**STI1 domain-containing protein (LOC101245387) in Solanum lycopersicum**

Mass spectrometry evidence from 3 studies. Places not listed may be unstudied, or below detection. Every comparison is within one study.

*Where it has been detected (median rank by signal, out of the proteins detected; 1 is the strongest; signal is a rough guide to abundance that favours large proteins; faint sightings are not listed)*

• stamen — #130 of 2100 (1 study)
• leaf — #430 of 2100 (1 study)

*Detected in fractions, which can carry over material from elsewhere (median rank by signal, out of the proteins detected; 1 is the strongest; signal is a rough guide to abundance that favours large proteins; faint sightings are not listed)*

• phloem exudate — #560 of 1900 (1 study)